# C04G2.9 Nematode Specific Peptide family, Caenorhabditis elegans [Q17633]

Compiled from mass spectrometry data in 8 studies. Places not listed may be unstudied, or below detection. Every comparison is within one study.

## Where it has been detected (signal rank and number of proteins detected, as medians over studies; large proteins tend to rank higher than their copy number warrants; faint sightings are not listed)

* young adult | rank 1500 of 4900 (3 studies, 500 to 2200)
* whole body | rank 1700 of 5100 (3 studies, 1300 to 3100)
* whole organism | rank 1800 of 4100 (2 studies, 1700 to 1800)

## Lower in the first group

* whole adult Caenorhabditis elegans worms fed E. coli HT115; adult day 12 vs adult day 2, both control RNAi: quantified only in control day 2 (n=5)